# copb2, Coatomer subunit beta', Xenopus tropicalis [A0A6I8SS41]

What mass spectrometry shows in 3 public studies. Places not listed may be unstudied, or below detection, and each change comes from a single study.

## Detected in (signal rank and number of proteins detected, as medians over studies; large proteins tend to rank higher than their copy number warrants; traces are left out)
• toe tip with claw [no. 410 of 2100 (1 study)]
• embryo [no. 410 of 1900 (1 study)]
• back skin [no. 670 of 2100 (1 study)]
• toe tip [no. 760 of 2300 (1 study)]

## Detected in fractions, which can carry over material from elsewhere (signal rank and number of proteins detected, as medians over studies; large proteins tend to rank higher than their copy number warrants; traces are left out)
• skin, stratum corneum [no. 310 of 1200 (1 study)]

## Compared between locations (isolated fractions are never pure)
• clawed inner toe tips vs back skin — Xenopus tropicalis — 2.1x higher (n=3)